Drosophila melanogaster Dmel\CG7298 (Chitin-binding type-2 domain-containing protein) [Q9VW90]

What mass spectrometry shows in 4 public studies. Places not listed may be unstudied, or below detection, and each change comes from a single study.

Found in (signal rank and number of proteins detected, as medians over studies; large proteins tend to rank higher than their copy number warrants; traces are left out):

- midgut  #700 of 1900 (2 studies, 510 to 880)

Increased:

- P. entomophila infection (16 h) vs uninfected [dissected guts of adult female Drosophila melanogaster]: 1.6-fold (n=5)

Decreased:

- 0 h RPF vs -4 h RPF [midguts of w1118 Drosophila melanogaster animals]: 13-fold (n=4)
- +2 h RPF vs 0 h RPF [midguts of w1118 Drosophila melanogaster animals]: 4-fold (n=4)
- Lsp2 knockdown vs control [Drosophila melanogaster prepupae]: 1.9-fold (n=6)